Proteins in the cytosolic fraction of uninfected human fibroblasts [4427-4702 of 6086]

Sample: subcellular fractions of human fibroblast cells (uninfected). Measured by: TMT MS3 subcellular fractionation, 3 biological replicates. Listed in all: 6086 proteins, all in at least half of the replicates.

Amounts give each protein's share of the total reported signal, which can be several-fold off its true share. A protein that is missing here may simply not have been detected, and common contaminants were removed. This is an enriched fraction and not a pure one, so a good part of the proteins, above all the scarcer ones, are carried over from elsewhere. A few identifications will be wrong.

4427. DCUN1D4 – DCN1-like protein 4; 24 ppm, annotated in: nucleus
4428. MGME1 – Mitochondrial genome maintenance exonuclease 1; 24 ppm, annotated in: mitochondrion
4429. KIF18A – Kinesin-like protein KIF18A; 24 ppm, annotated in: cell projection and ruffle
4430. ADAT1 – tRNA-specific adenosine deaminase 1; 24 ppm
4431. CHID1 – Chitinase domain-containing protein 1; 24 ppm, annotated in: secreted and lysosome
4432. CUTC – Copper homeostasis protein cutC homolog; 24 ppm, annotated in: cytoplasm and nucleus
4433. GPT2 – Alanine aminotransferase 2; 24 ppm
4434. MED27 – Mediator of RNA polymerase II transcription subunit 27; 24 ppm, annotated in: nucleus
4435. CLPP – ATP-dependent Clp protease proteolytic subunit, mitochondrial; 24 ppm, annotated in: mitochondrion
4436. RASSF8 – Ras association domain-containing protein 8; 24 ppm
4437. NDC1 – Nucleoporin NDC1; 24 ppm, annotated in: nucleus and nuclear pore complex
4438. GAA – Lysosomal alpha-glucosidase; 24 ppm, annotated in: lysosome
4439. MED16 – Mediator of RNA polymerase II transcription subunit 16; 24 ppm, annotated in: nucleus
4440. OSBP2 – Oxysterol-binding protein 2; 24 ppm, annotated in: membrane and cytoplasmic vesicle
4441. GALNS – N-acetylgalactosamine-6-sulfatase; 24 ppm, annotated in: lysosome
4442. KDM5C – Lysine-specific demethylase 5C; 24 ppm, annotated in: nucleus
4443. MRPL41 – Large ribosomal subunit protein mL41; 24 ppm, annotated in: mitochondrion
4444. TPP1 – Tripeptidyl-peptidase 1; 24 ppm, annotated in: lysosome and melanosome
4445. TBRG4 – FAST kinase domain-containing protein 4; 24 ppm, annotated in: mitochondrion
4446. ACAP3 – Arf-GAP with coiled-coil, ANK repeat and PH domain-containing protein 3; 24 ppm
4447. MRPS27 – Small ribosomal subunit protein mS27; 24 ppm, annotated in: cytoplasm and mitochondrion
4448. OFD1 – Centriole and centriolar satellite protein OFD1; 24 ppm, annotated in: cytoplasm and cytoskeleton
4449. MARF1 – Meiosis regulator and mRNA stability factor 1; 24 ppm, annotated in: peroxisome
4450. LZTR1 – Leucine-zipper-like transcriptional regulator 1; 24 ppm, annotated in: endomembrane system and recycling endosome
4451. GTF3C2 – General transcription factor 3C polypeptide 2; 24 ppm, annotated in: nucleus
4452. PON2 – Serum paraoxonase/arylesterase 2; 24 ppm, annotated in: membrane
4453. TMX2 – Thioredoxin-related transmembrane protein 2; 24 ppm, annotated in: endoplasmic reticulum and mitochondrion
4454. TCF4 – Transcription factor 4; 24 ppm, annotated in: nucleus
4455. GPX1 – Glutathione peroxidase 1; 24 ppm, annotated in: cytoplasm and mitochondrion
4456. PRMT9 – Protein arginine N-methyltransferase 9; 24 ppm, annotated in: cytoplasm
4457. RPS29 – Small ribosomal subunit protein uS14; 24 ppm, annotated in: cytoplasm and cytosol
4458. MCEE – Methylmalonyl-CoA epimerase, mitochondrial; 24 ppm, annotated in: mitochondrion
4459. TARS3 – Threonine--tRNA ligase 2, cytoplasmic; 24 ppm, annotated in: cytoplasm and nucleus
4460. CDK5RAP1 – Mitochondrial tRNA methylthiotransferase CDK5RAP1; 24 ppm, annotated in: mitochondrion
4461. HDDC3 – Guanosine-3',5'-bis(diphosphate) 3'-pyrophosphohydrolase MESH1; 24 ppm
4462. C3 – Complement C3; 24 ppm, annotated in: secreted and cell surface
4463. ZCCHC4 – rRNA N(6)-adenosine-methyltransferase ZCCHC4; 24 ppm, annotated in: nucleus and nucleolus
4464. RGS3 – Regulator of G-protein signaling 3; 24 ppm, annotated in: cytoplasm and nucleus
4465. NEURL4 – Neuralized-like protein 4; 24 ppm, annotated in: cytoplasm and cytoskeleton
4466. PNISR – Arginine/serine-rich protein PNISR; 24 ppm, annotated in: nucleus
4467. PPP4C – Serine/threonine-protein phosphatase 4 catalytic subunit; 24 ppm, annotated in: cytoplasm and nucleus
4468. EXT1 – Exostosin-1; 24 ppm, annotated in: Golgi and endoplasmic reticulum
4469. PPP1R14B – Protein phosphatase 1 regulatory subunit 14B; 24 ppm, annotated in: cytoplasm
4470. PDCD2 – Programmed cell death protein 2; 24 ppm, annotated in: nucleus
4471. TMA7 – Translation machinery-associated protein 7; 24 ppm
4472. HDGFL3 – Hepatoma-derived growth factor-related protein 3; 24 ppm, annotated in: nucleus
4473. WASF1 – Actin-binding protein WASF1; 24 ppm, annotated in: cytoplasm and cytoskeleton
4474. SFSWAP – Splicing factor, suppressor of white-apricot homolog; 24 ppm, annotated in: nucleus
4475. CRYL1 – Lambda-crystallin homolog; 24 ppm, seen in 2 of 3, annotated in: cytoplasm
4476. MANBA – Beta-mannosidase; 24 ppm, annotated in: lysosome
4477. GAS2L1 – GAS2-like protein 1; 24 ppm, annotated in: cytoplasm and cytoskeleton
4478. SNRPG – Small nuclear ribonucleoprotein G; 24 ppm, annotated in: cytoplasm and cytosol
4479. RNASEH2C – Ribonuclease H2 subunit C; 24 ppm, annotated in: nucleus
4480. RSBN1L – Lysine-specific demethylase RSBN1L; 24 ppm, annotated in: nucleus
4481. SEMA7A – Semaphorin-7A; 24 ppm, annotated in: cell membrane
4482. MRPS16 – Small ribosomal subunit protein bS16m; 24 ppm, annotated in: mitochondrion
4483. DSN1 – Kinetochore-associated protein DSN1 homolog; 24 ppm, annotated in: nucleus and chromosome
4484. MRPL58 – Large ribosomal subunit protein mL62; 24 ppm, annotated in: mitochondrion
4485. GPNMB – Transmembrane glycoprotein NMB; 24 ppm, annotated in: cell membrane and melanosome membrane
4486. SENP7 – Sentrin-specific protease 7; 24 ppm, annotated in: cytoplasm
4487. PCBD2 – Pterin-4-alpha-carbinolamine dehydratase 2; 24 ppm
4488. FAM118A – Protein FAM118A; 24 ppm, annotated in: membrane
4489. NHSL3 – NHS-like protein 3; 24 ppm
4490. FZR1 – Fizzy-related protein homolog; 23 ppm, annotated in: nucleus and cytoplasm
4491. NOTCH1 – Neurogenic locus notch homolog protein 1; 23 ppm, annotated in: cell membrane and late endosome membrane
4492. CYP20A1 – Cytochrome P450 20A1; 23 ppm, annotated in: membrane
4493. MLF2 – Myeloid leukemia factor 2; 23 ppm, annotated in: cytoplasm and nucleus
4494. SDE2 – Splicing regulator SDE2; 23 ppm, annotated in: nucleus and cytoplasm
4495. CNTRL – Centriolin; 23 ppm, annotated in: cytoplasm and cytoskeleton
4496. FIG4 – Polyphosphoinositide phosphatase; 23 ppm, annotated in: endosome membrane
4497. ATP5MF – ATP synthase F(0) complex subunit f, mitochondrial; 23 ppm, annotated in: mitochondrion
4498. MRPL16 – Large ribosomal subunit protein uL16m; 23 ppm, annotated in: mitochondrion
4499. LRRC8E – Volume-regulated anion channel subunit LRRC8E; 23 ppm, annotated in: cell membrane and endoplasmic reticulum
4500. POLR2D – DNA-directed RNA polymerase II subunit RPB4; 23 ppm, annotated in: nucleus
4501. CHD9 – Chromodomain-helicase-DNA-binding protein 9; 23 ppm, annotated in: cytoplasm and nucleus
4502. PLA2G15 – Lysosomal phospholipase A and acyltransferase; 23 ppm, annotated in: lysosome and secreted
4503. CHAC2 – Glutathione-specific gamma-glutamylcyclotransferase 2; 23 ppm, annotated in: cytoplasm and cytosol
4504. DPP7 – Dipeptidyl peptidase 2; 23 ppm, annotated in: lysosome and cytoplasmic vesicle
4505. RMDN2 – Regulator of microtubule dynamics protein 2; 23 ppm, annotated in: membrane and cytoplasm
4506. NARS2 – Asparaginyl-tRNA synthetase; 23 ppm, annotated in: mitochondrion
4507. C8orf33 – UPF0488 protein C8orf33; 23 ppm
4508. CRADD – Death domain-containing protein CRADD; 23 ppm, seen in 2 of 3, annotated in: cytoplasm and nucleus
4509. BAP1 – Ubiquitin carboxyl-terminal hydrolase BAP1; 23 ppm, annotated in: cytoplasm and nucleus
4510. TRAPPC2L – Trafficking protein particle complex subunit 2-like protein; 23 ppm, annotated in: cytoplasm and perinuclear region
4511. NDUFB10 – NADH dehydrogenase [ubiquinone] 1 beta subcomplex subunit 10; 23 ppm, annotated in: mitochondrion
4512. CD55 – Complement decay-accelerating factor; 23 ppm, annotated in: cell membrane and secreted
4513. TOR1A – Torsin-1A; 23 ppm, annotated in: endoplasmic reticulum and nucleus
4514. PHF20L1 – PHD finger protein 20-like protein 1; 23 ppm, annotated in: nucleus
4515. TTC13 – Tetratricopeptide repeat protein 13; 23 ppm
4516. IGFBP3 – Insulin-like growth factor-binding protein 3; 23 ppm, annotated in: secreted and nucleus
4517. TSPYL4 – Testis-specific Y-encoded-like protein 4; 23 ppm
4518. POMGNT1 – Protein O-linked-mannose beta-1,2-N-acetylglucosaminyltransferase 1; 23 ppm, annotated in: Golgi
4519. SDF2 – Stromal cell-derived factor 2; 23 ppm, annotated in: secreted
4520. SERF2 – Small EDRK-rich factor 2; 23 ppm
4521. TBC1D8 – TBC1 domain family member 8; 23 ppm, seen in 2 of 3
4522. TBX3 – T-box transcription factor TBX3; 23 ppm, annotated in: nucleus
4523. EPB41L5 – Band 4.1-like protein 5; 23 ppm, annotated in: cytoplasm and cell junction
4524. MED13 – Mediator of RNA polymerase II transcription subunit 13; 23 ppm, annotated in: nucleus
4525. C8orf82 – UPF0598 protein C8orf82; 23 ppm
4526. TIMM10 – Mitochondrial import inner membrane translocase subunit Tim10; 23 ppm, annotated in: mitochondrion
4527. AFF3 – AF4/FMR2 family member 3; 23 ppm, annotated in: nucleus
4528. WDR74 – WD repeat-containing protein 74; 23 ppm, annotated in: nucleus and nucleolus
4529. PTPRM – Receptor-type tyrosine-protein phosphatase mu; 23 ppm, annotated in: cell membrane
4530. C19orf25 – UPF0449 protein C19orf25; 23 ppm
4531. SNX13 – Sorting nexin-13; 23 ppm, annotated in: early endosome membrane
4532. PMF1 – Polyamine-modulated factor 1; 23 ppm, annotated in: nucleus and chromosome
4533. CDC42EP2 – Cdc42 effector protein 2; 23 ppm, annotated in: endomembrane system and cytoplasm
4534. MTFR1L – Mitochondrial fission regulator 1-like; 23 ppm, annotated in: mitochondrion
4535. ATP6AP1 – V-type proton ATPase subunit S1; 23 ppm, annotated in: endoplasmic reticulum and cytoplasmic vesicle
4536. USP33 – Ubiquitin carboxyl-terminal hydrolase 33; 23 ppm, annotated in: cytoplasm and perinuclear region
4537. CHN1 – N-chimaerin; 23 ppm, seen in 2 of 3
4538. TENM3 – Teneurin-3; 23 ppm, annotated in: cell membrane and cell projection
4539. LATS2 – Serine/threonine-protein kinase LATS2; 23 ppm, annotated in: cytoplasm and cytoskeleton
4540. ABCB7 – Iron-sulfur clusters transporter ABCB7, mitochondrial; 23 ppm, annotated in: mitochondrion
4541. RETSAT – All-trans-retinol 13,14-reductase; 23 ppm, annotated in: endoplasmic reticulum
4542. B3GLCT – Beta-1,3-glucosyltransferase; 23 ppm, annotated in: endoplasmic reticulum
4543. AK3 – GTP:AMP phosphotransferase AK3, mitochondrial; 23 ppm, annotated in: mitochondrion
4544. SNRNP27 – U4/U6.U5 small nuclear ribonucleoprotein 27 kDa protein; 23 ppm, annotated in: nucleus
4545. KIF18B – Kinesin-like protein KIF18B; 23 ppm, annotated in: nucleus and cytoplasm
4546. ORC2 – Origin recognition complex subunit 2; 23 ppm, annotated in: nucleus
4547. MECR – Enoyl-[acyl-carrier-protein] reductase, mitochondrial; 22 ppm, annotated in: mitochondrion and cytoplasm
4548. SGPP1 – Sphingosine-1-phosphate phosphatase 1; 22 ppm, annotated in: endoplasmic reticulum and cell membrane
4549. FBH1 – F-box DNA helicase 1; 22 ppm, annotated in: nucleus and chromosome
4550. MED17 – Mediator of RNA polymerase II transcription subunit 17; 22 ppm, annotated in: nucleus
4551. STX6 – Syntaxin-6; 22 ppm, annotated in: Golgi and recycling endosome membrane
4552. TENT4B – Terminal nucleotidyltransferase 4B; 22 ppm, annotated in: nucleus and nucleolus
4553. TEPSIN – AP-4 complex accessory subunit Tepsin; 22 ppm, annotated in: Golgi and cytoplasmic vesicle
4554. PRAG1 – Inactive tyrosine-protein kinase PRAG1; 22 ppm, annotated in: cytoplasm and cell junction
4555. EHHADH – Peroxisomal bifunctional enzyme; 22 ppm, annotated in: peroxisome
4556. RSBN1 – Lysine-specific demethylase 9; 22 ppm, annotated in: nucleus
4557. ANK3 – Ankyrin-3; 22 ppm, annotated in: cytoplasm and cytoskeleton
4558. INTS12 – Integrator complex subunit 12; 22 ppm, annotated in: nucleus
4559. BMP1 – Bone morphogenetic protein 1; 22 ppm, annotated in: Golgi and secreted
4560. MACO1 – Macoilin; 22 ppm, annotated in: nucleus and cell projection
4561. PEX1 – Peroxisomal ATPase PEX1; 22 ppm, annotated in: cytoplasm and cytosol
4562. WWP2 – NEDD4-like E3 ubiquitin-protein ligase WWP2; 22 ppm, annotated in: nucleus
4563. PHC2 – Polyhomeotic-like protein 2; 22 ppm, annotated in: nucleus
4564. TIMM50 – Mitochondrial import inner membrane translocase subunit TIM50; 22 ppm, annotated in: mitochondrion and nucleus
4565. MIX23 – Protein MIX23; 22 ppm
4566. TFB1M – Dimethyladenosine transferase 1, mitochondrial; 22 ppm, annotated in: mitochondrion
4567. ITPKC – Inositol-trisphosphate 3-kinase C; 22 ppm, annotated in: nucleus and cytoplasm
4568. WDR89 – WD repeat-containing protein 89; 22 ppm
4569. CMSS1 – Protein CMSS1; 22 ppm
4570. C4orf46 – Renal cancer differentiation gene 1 protein; 22 ppm, seen in 2 of 3, annotated in: cytoplasm
4571. TRAF1 – TNF receptor-associated factor 1; 22 ppm
4572. CYB5R4 – Cytochrome b5 reductase 4; 22 ppm, annotated in: endoplasmic reticulum
4573. TNRC18 – Trinucleotide repeat-containing gene 18 protein; 22 ppm
4574. CLMP – CXADR-like membrane protein; 22 ppm, annotated in: cell junction and tight junction
4575. RAB11FIP2 – Rab11 family-interacting protein 2; 22 ppm, annotated in: cell projection and phagocytic cup
4576. SNX21 – Sorting nexin-21; 22 ppm, annotated in: cytoplasmic vesicle membrane and early endosome membrane
4577. ANKRD13D – Ankyrin repeat domain-containing protein 13D; 22 ppm, annotated in: cell membrane and late endosome
4578. CLUAP1 – Clusterin-associated protein 1; 22 ppm, annotated in: cell projection and cilium
4579. TPRG1L – Tumor protein p63-regulated gene 1-like protein; 22 ppm, annotated in: cytoplasmic vesicle and secretory vesicle
4580. NACAD – NAC-alpha domain-containing protein 1; 22 ppm, annotated in: cytoplasm and nucleus
4581. RAB22A – Ras-related protein Rab-22A; 22 ppm, annotated in: endosome membrane and cell membrane
4582. CHPF2 – Chondroitin sulfate glucuronyltransferase; 22 ppm, annotated in: Golgi
4583. MRPL13 – Large ribosomal subunit protein uL13m; 22 ppm, annotated in: mitochondrion
4584. ECI1 – Enoyl-CoA delta isomerase 1, mitochondrial; 22 ppm, annotated in: mitochondrion
4585. NAA30 – N-alpha-acetyltransferase 30; 22 ppm, annotated in: cytoplasm and nucleus
4586. POLR1F – DNA-directed RNA polymerase I subunit RPA43; 22 ppm, annotated in: nucleus and nucleolus
4587. ESCO2 – N-acetyltransferase ESCO2; 22 ppm, annotated in: nucleus and chromosome
4588. FOSL2 – Fos-related antigen 2; 22 ppm, annotated in: nucleus
4589. MRPS28 – Small ribosomal subunit protein bS1m; 22 ppm, annotated in: mitochondrion
4590. FEM1B – Protein fem-1 homolog B; 22 ppm, seen in 2 of 3, annotated in: cytoplasm and nucleus
4591. GLT8D2 – Glycosyltransferase 8 domain-containing protein 2; 22 ppm, annotated in: membrane
4592. AP1S2 – AP-1 complex subunit sigma-2; 22 ppm, annotated in: Golgi and cytoplasmic vesicle membrane
4593. ZCCHC3 – Zinc finger CCHC domain-containing protein 3; 22 ppm, annotated in: cytoplasm
4594. GRK6 – G protein-coupled receptor kinase 6; 22 ppm, annotated in: membrane
4595. NAGLU – Alpha-N-acetylglucosaminidase; 22 ppm, annotated in: lysosome
4596. KAT8 – Histone acetyltransferase KAT8; 22 ppm, annotated in: nucleus and chromosome
4597. BTBD10 – BTB/POZ domain-containing protein 10; 22 ppm, seen in 2 of 3, annotated in: nucleus and cytoplasm
4598. RPL26 – Large ribosomal subunit protein uL24; 22 ppm, annotated in: cytoplasm
4599. ACSF2 – Medium-chain acyl-CoA ligase ACSF2, mitochondrial; 22 ppm, annotated in: mitochondrion
4600. SUPT4H1 – Transcription elongation factor SPT4; 22 ppm, annotated in: nucleus
4601. EDEM1 – ER degradation-enhancing alpha-mannosidase-like protein 1; 22 ppm, annotated in: endoplasmic reticulum
4602. SPICE1 – Spindle and centriole-associated protein 1; 22 ppm, annotated in: cytoplasm and cytoskeleton
4603. SCAPER – S phase cyclin A-associated protein in the endoplasmic reticulum; 22 ppm, annotated in: endoplasmic reticulum and nucleus
4604. ORC3 – Origin recognition complex subunit 3; 22 ppm, annotated in: nucleus and chromosome
4605. SIN3B – Paired amphipathic helix protein Sin3b; 22 ppm, annotated in: nucleus
4606. NDUFB9 – NADH dehydrogenase [ubiquinone] 1 beta subcomplex subunit 9; 22 ppm, annotated in: mitochondrion
4607. CNPY3 – Protein canopy homolog 3; 22 ppm, annotated in: endoplasmic reticulum
4608. CETN3 – Centrin-3; 22 ppm, annotated in: cytoplasm and cytoskeleton
4609. PSRC1 – Proline/serine-rich coiled-coil protein 1; 22 ppm, annotated in: cytoplasm and cytoskeleton
4610. CARS2 – Probable cysteine--tRNA ligase, mitochondrial; 22 ppm, annotated in: mitochondrion
4611. TARBP2 – RISC-loading complex subunit TARBP2; 22 ppm, annotated in: cytoplasm and perinuclear region
4612. SCYL3 – Protein-associating with the carboxyl-terminal domain of ezrin; 22 ppm, annotated in: cytoplasm and Golgi
4613. IMP4 – U3 small nucleolar ribonucleoprotein protein IMP4; 22 ppm, annotated in: nucleus and nucleolus
4614. IFT20 – Intraflagellar transport protein 20 homolog; 22 ppm, annotated in: Golgi and cytoplasm
4615. SNX14 – Sorting nexin-14; 22 ppm, annotated in: lysosome and late endosome membrane
4616. SETD1A – Histone-lysine N-methyltransferase SETD1A; 22 ppm, annotated in: nucleus and chromosome
4617. PLD3 – 5'-3' exonuclease PLD3; 22 ppm, annotated in: endoplasmic reticulum and lysosome
4618. SMC5 – Structural maintenance of chromosomes protein 5; 22 ppm, annotated in: nucleus and chromosome
4619. DMXL2 – DmX-like protein 2; 22 ppm, annotated in: cytoplasmic vesicle and secretory vesicle
4620. KIN – DNA/RNA-binding protein KIN17; 22 ppm, annotated in: nucleus and cytoplasm
4621. METTL9 – Protein-L-histidine N-pros-methyltransferase; 22 ppm, annotated in: endoplasmic reticulum and mitochondrion
4622. FARP2 – FERM, ARHGEF and pleckstrin domain-containing protein 2; 22 ppm
4623. TGFBR2 – TGF-beta receptor type-2; 22 ppm, annotated in: cell membrane and membrane raft
4624. WDR45B – WD repeat domain phosphoinositide-interacting protein 3; 21 ppm, annotated in: preautophagosomal structure and lysosome
4625. RCAN1 – Calcipressin-1; 21 ppm
4626. NAA38 – N-alpha-acetyltransferase 38, NatC auxiliary subunit; 21 ppm, annotated in: cytoplasm and nucleus
4627. NR2C2 – Nuclear receptor subfamily 2 group C member 2; 21 ppm, annotated in: nucleus
4628. PCDHGC3 – Protocadherin gamma-C3; 21 ppm, annotated in: cell membrane
4629. CSTF2 – Cleavage stimulation factor subunit 2; 21 ppm, annotated in: nucleus
4630. SENP1 – Sentrin-specific protease 1; 21 ppm, annotated in: nucleus and cytoplasm
4631. SYF2 – Pre-mRNA-splicing factor SYF2; 21 ppm, annotated in: nucleus
4632. MEAF6 – Chromatin modification-related protein MEAF6; 21 ppm, annotated in: nucleus and nucleolus
4633. MTIF2 – Translation initiation factor IF-2, mitochondrial; 21 ppm, annotated in: mitochondrion
4634. TBC1D10A – TBC1 domain family member 10A; 21 ppm, annotated in: cell projection and microvillus
4635. WDR24 – GATOR2 complex protein WDR24; 21 ppm, annotated in: lysosome
4636. GMIP – GEM-interacting protein; 21 ppm
4637. ARMC10 – Armadillo repeat-containing protein 10; 21 ppm, annotated in: endoplasmic reticulum and mitochondrion
4638. SCAF1 – Splicing factor, arginine/serine-rich 19; 21 ppm, annotated in: nucleus
4639. DNAJA3 – DnaJ homolog subfamily A member 3, mitochondrial; 21 ppm, annotated in: mitochondrion and cytoplasm
4640. TEX30 – Testis-expressed protein 30; 21 ppm
4641. SMAD5 – Mothers against decapentaplegic homolog 5; 21 ppm, annotated in: cytoplasm and nucleus
4642. FAM136A – Protein FAM136A; 21 ppm
4643. LGALS8 – Galectin-8; 21 ppm, annotated in: cytoplasmic vesicle and cytoplasm
4644. GRAMD1C – Protein Aster-C; 21 ppm, annotated in: endoplasmic reticulum and cell membrane
4645. CNPY4 – Protein canopy homolog 4; 21 ppm, annotated in: secreted
4646. LRRC14 – Leucine-rich repeat-containing protein 14; 21 ppm, annotated in: cytoplasm
4647. LOXL1 – Lysyl oxidase homolog 1; 21 ppm, annotated in: secreted and extracellular space
4648. MMAB – Corrinoid adenosyltransferase MMAB; 21 ppm, annotated in: mitochondrion
4649. DNAJC1 – DnaJ homolog subfamily C member 1; 21 ppm, annotated in: endoplasmic reticulum and nucleus
4650. RRAS2 – Ras-related protein R-Ras2; 21 ppm, annotated in: cell membrane and Golgi
4651. PLIN2 – Perilipin-2; 21 ppm, annotated in: membrane and lipid droplet
4652. TAF6L – TAF6-like RNA polymerase II p300/CBP-associated factor-associated factor 65 kDa subunit 6L; 21 ppm, annotated in: nucleus
4653. NPAT – Protein NPAT; 21 ppm, annotated in: nucleus and cajal body
4654. PRUNE1 – Exopolyphosphatase PRUNE1; 21 ppm, annotated in: cytoplasm and nucleus
4655. GEMIN2 – Gem-associated protein 2; 21 ppm, annotated in: nucleus and gem
4656. MED20 – Mediator of RNA polymerase II transcription subunit 20; 21 ppm, annotated in: nucleus
4657. TMEM97 – Sigma intracellular receptor 2; 21 ppm, annotated in: rough endoplasmic reticulum membrane and nucleus
4658. TUBGCP4 – Gamma-tubulin complex component 4; 21 ppm, annotated in: cytoplasm and cytoskeleton
4659. CSGALNACT2 – Chondroitin sulfate N-acetylgalactosaminyltransferase 2; 21 ppm, annotated in: Golgi
4660. KLHL42 – Kelch-like protein 42; 21 ppm, annotated in: cytoplasm and cytoskeleton
4661. CNOT8 – CCR4-NOT transcription complex subunit 8; 21 ppm, annotated in: cytoplasm and nucleus
4662. STX10 – Syntaxin-10; 21 ppm, annotated in: Golgi
4663. UBE3B – Ubiquitin-protein ligase E3B; 21 ppm, annotated in: postsynaptic density
4664. SPG11 – Spatacsin; 21 ppm, annotated in: cytoplasm and cytosol
4665. YEATS2 – YEATS domain-containing protein 2; 21 ppm, annotated in: nucleus
4666. IFT122 – Intraflagellar transport protein 122 homolog; 21 ppm, annotated in: cell projection and cilium
4667. MRPS23 – Small ribosomal subunit protein mS23; 21 ppm, annotated in: mitochondrion
4668. NSMCE3 – Non-structural maintenance of chromosomes element 3 homolog; 21 ppm, annotated in: cytoplasm and nucleus
4669. RUSF1 – RUS family member 1; 21 ppm, annotated in: membrane
4670. SEPTIN4 – Septin-4; 21 ppm, annotated in: cytoplasm and cell projection
4671. SYNPO2 – Synaptopodin-2; 21 ppm, annotated in: nucleus and cytoplasm
4672. MROH1 – Maestro heat-like repeat-containing protein family member 1; 21 ppm, annotated in: lysosome
4673. RECK – Reversion-inducing cysteine-rich protein with Kazal motifs; 21 ppm, annotated in: cell membrane
4674. PRIMPOL – DNA-directed primase/polymerase protein; 21 ppm, annotated in: nucleus and mitochondrion
4675. NIPSNAP2 – Protein NipSnap homolog 2; 21 ppm, annotated in: mitochondrion
4676. CFAP97 – Cilia- and flagella-associated protein 97; 21 ppm
4677. MGAT2 – Alpha-1,6-mannosyl-glycoprotein 2-beta-N-acetylglucosaminyltransferase; 21 ppm, annotated in: Golgi
4678. BRPF1 – Peregrin; 21 ppm, annotated in: nucleus and chromosome
4679. SLC30A9 – Proton-coupled zinc antiporter SLC30A9, mitochondrial; 21 ppm, annotated in: mitochondrion and nucleus
4680. CNOT11 – CCR4-NOT transcription complex subunit 11; 21 ppm, annotated in: cytoplasm and nucleus
4681. AUP1 – Lipid droplet-regulating VLDL assembly factor AUP1; 21 ppm, annotated in: endoplasmic reticulum and lipid droplet
4682. NTN4 – Netrin-4; 21 ppm, annotated in: secreted and extracellular space
4683. MTX1 – Metaxin-1; 21 ppm, annotated in: membrane and mitochondrion
4684. TIMM17A – Mitochondrial import inner membrane translocase subunit Tim17-A; 21 ppm, annotated in: mitochondrion
4685. GAS2L3 – GAS2-like protein 3; 21 ppm, annotated in: cytoplasm and cytoskeleton
4686. TNFRSF10A – Tumor necrosis factor receptor superfamily member 10A; 21 ppm, annotated in: cell membrane and membrane raft
4687. SEPTIN5 – Septin-5; 21 ppm, annotated in: cytoplasm and cytoskeleton
4688. KDM1B – Lysine-specific histone demethylase 2; 21 ppm, annotated in: nucleus and chromosome
4689. RBX1 – E3 ubiquitin-protein ligase RBX1; 21 ppm, annotated in: cytoplasm and nucleus
4690. TRPA1 – Transient receptor potential cation channel subfamily A member 1; 21 ppm, annotated in: cell membrane
4691. FAR1 – Fatty acyl-CoA reductase 1; 21 ppm, annotated in: peroxisome
4692. PLEKHG3 – Pleckstrin homology domain-containing family G member 3; 21 ppm, annotated in: cytoplasm and cytoskeleton
4693. CORO2B – Coronin-2B; 21 ppm, annotated in: cytoplasm and cytoskeleton
4694. HACD3 – Very-long-chain (3R)-3-hydroxyacyl-CoA dehydratase 3; 21 ppm, annotated in: endoplasmic reticulum
4695. MRPL2 – Large ribosomal subunit protein uL2m; 21 ppm, annotated in: mitochondrion
4696. LIN7C – Protein lin-7 homolog C; 21 ppm, annotated in: cell membrane and basolateral cell membrane
4697. ANAPC2 – Anaphase-promoting complex subunit 2; 21 ppm
4698. NME3 – Nucleoside diphosphate kinase 3; 20 ppm, annotated in: mitochondrion and cytoplasm
4699. KCTD3 – BTB/POZ domain-containing protein KCTD3; 20 ppm, annotated in: cell membrane
4700. BTBD1 – BTB/POZ domain-containing protein 1; 20 ppm, annotated in: cytoplasm
4701. DPH1 – 2-(3-amino-3-carboxypropyl)histidine synthase subunit 1; 20 ppm, annotated in: nucleus and cytoplasm
4702. FERRY3 – Ferry endosomal RAB5 effector complex subunit 3; 20 ppm, annotated in: cytoplasm and early endosome